# Gpsm1 G-protein-signaling modulator 1, Rattus norvegicus

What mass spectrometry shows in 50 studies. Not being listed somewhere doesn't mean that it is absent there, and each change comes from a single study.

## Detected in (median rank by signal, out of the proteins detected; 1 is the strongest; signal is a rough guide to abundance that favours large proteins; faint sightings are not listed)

* cortical neurons: no. 690 of 3300 (2 studies, 620 to 760)
* left ventricle: no. 980 of 5400 (1 study)
* heart: no. 1000 of 4200 (9 studies, middle half 610 to 1600)
* heart left ventricle: no. 910 of 3300 (3 studies, 850 to 960)
* cerebellum molecular layer: no. 1200 of 5100 (1 study)
* right ventricle: no. 1200 of 5300 (1 study)
* cultured neuronal cells: no. 1400 of 6300 (1 study)
* INS-1 cells: no. 1300 of 5000 (1 study)
* lateral septum: no. 1200 of 3800 (1 study)
* INS-1 832/13 cells: no. 1100 of 3200 (1 study)
* heart ventricle: no. 940 of 2100 (1 study)
* INS-1E cells: no. 1700 of 6300 (2 studies, 550 to 2800)
* medial prefrontal cortex: no. 1500 of 4500 (1 study)
* cerebellar white matter: no. 1700 of 4900 (1 study)
* neurointermediate lobe of pituitary: no. 2200 of 7400 (2 studies, 1700 to 2700)
* medial amygdala: no. 1800 of 4500 (1 study)
* nucleus accumbens: no. 2200 of 5900 (2 studies, 1400 to 3000)
* spinal cord: no. 2300 of 6200 (3 studies, 1500 to 2900)
* heart primordium: no. 2800 of 7200 (1 study)
* frontal cortex: no. 2500 of 5800 (2 studies, 1700 to 3400)
* brain: no. 2000 of 3200 (5 studies, 730 to 3200)
* testis: no. 2700 of 5600 (1 study)
* primitive heart tube: no. 3000 of 7100 (1 study)
* hippocampus: no. 2500 of 4800 (7 studies, 1300 to 2900)
* trigeminal ganglion: no. 2600 of 4800 (1 study)
* PC12 cells: no. 2500 of 3700 (2 studies, 2400 to 2600)
* cardiomyocytes: no. 3600 of 5500 (1 study)

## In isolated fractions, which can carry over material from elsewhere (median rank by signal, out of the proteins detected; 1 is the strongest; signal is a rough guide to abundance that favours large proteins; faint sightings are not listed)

* cultured neurons, membranes: no. 350 of 2300 (1 study)
* INS-1E cells, cytoplasm: no. 1400 of 6800 (1 study)

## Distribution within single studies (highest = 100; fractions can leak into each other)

* left ventricle 100, right ventricle 89, right atrium 3, left atrium 2
* heart 100, brain 11, testis 8, spleen 4, down to lung 3
* fractions of INS-1E cells: cytoplasm 100, whole 33, nucleus 10, membranes 3

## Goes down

* spinal cord of adult Sprague-Dawley rats | cryoapplication spinal cord injury site vs intact (15 h) | 2.1x (n=2)

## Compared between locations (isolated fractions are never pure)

* Rattus norvegicus INS-1E cells | cytoplasm vs total lysate | 2.2x higher (n=3)
* Rattus norvegicus INS-1E cells | membrane fraction vs total lysate | 13x lower (n=3)
* Rattus norvegicus INS-1E cells | nucleus vs total lysate | 3.5x lower (n=3)
* heart tissue of rats | left atrium vs left ventricle | 50x lower (n=3)
* heart tissue of rats | right atrium vs right ventricle | 32x lower (n=3)
* Rattus norvegicus | skeletal muscle vs heart | quantified only in heart (n=8, technical repeats)
* Rattus norvegicus | testis vs kidney | 3.5x higher (n=4)